THAPSDRAFT_21059, Diatom pyrenoid component 2 domain-containing protein in Thalassiosira pseudonana

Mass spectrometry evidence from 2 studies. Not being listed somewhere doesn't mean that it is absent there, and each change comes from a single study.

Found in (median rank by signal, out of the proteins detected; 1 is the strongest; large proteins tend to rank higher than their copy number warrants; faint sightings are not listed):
* cultured cells  no. 3300 of 5300 (2 studies, 1800 to 4900)

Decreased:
* Thalassiosira pseudonana CCMP1335 cell cultures grown in pH-stat | high pCO2 low pH vs low pCO2 low pH | 3.2-fold (n=4)
* Thalassiosira pseudonana CCMP1335 cell cultures grown in pH-stat | high pCO2 low pH vs low pCO2 high pH | 2.9-fold (n=4)